## Cytochrome c oxidase subunit 6B1 (COX6B1) in Bos taurus

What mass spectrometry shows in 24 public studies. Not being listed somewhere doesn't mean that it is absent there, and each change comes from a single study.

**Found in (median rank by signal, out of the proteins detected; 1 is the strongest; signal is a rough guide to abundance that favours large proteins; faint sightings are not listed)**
• skeletal muscle: rank 170 of 580 (2 studies, 150 to 200)
• corpus luteum: rank 350 of 1700 (1 study)
• cerebral cortex: rank 300 of 1200 (1 study)
• longissimus thoracis muscle: rank 240 of 600 (1 study)
• granulosa cells: rank 640 of 4100 (1 study)
• MDBK cells (Bos taurus with Caprine alphaherpesvirus 1): rank 580 of 3100 (1 study)
• MDBK cells: rank 650 of 3100 (1 study)
• oocytes: rank 380 of 700 (2 studies, 370 to 390)
• kidney: rank 1000 of 5200 (1 study)
• blastocyst: rank 740 of 2300 (1 study)
• sperm: rank 650 of 1700 (3 studies, 610 to 730)
• testis: rank 1100 of 4400 (1 study)
• rumen epithelium: rank 960 of 3000 (1 study)
• endometrial epithelial cells: rank 730 of 1700 (1 study)
• anterior pituitary: rank 1100 of 3800 (1 study)
• arcuate nucleus: rank 1500 of 4300 (1 study)
• myoblasts: rank 1800 of 4800 (1 study)

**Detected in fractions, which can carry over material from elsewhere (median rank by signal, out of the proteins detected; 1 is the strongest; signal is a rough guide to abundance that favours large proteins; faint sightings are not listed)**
• heart, mitochondria: rank 15 of 3500 (1 study)
• retinal rod outer segment discs, membranes: rank 24 of 380 (1 study)
• rod outer segments, membranes: rank 120 of 2900 (1 study)
• liver, membranes: rank 200 of 1000 (1 study)

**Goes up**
• conventional differentiation medium vs undifferentiated myoblasts in myoblast medium — primary bovine myoblast lines derived from skeletal muscle and expanded in culture — 1.6-fold (n=2)

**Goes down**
• pregnancy month >7 vs month 1-2 — corpus luteum of German Fleckvieh dairy cows — 3.8-fold (n=8)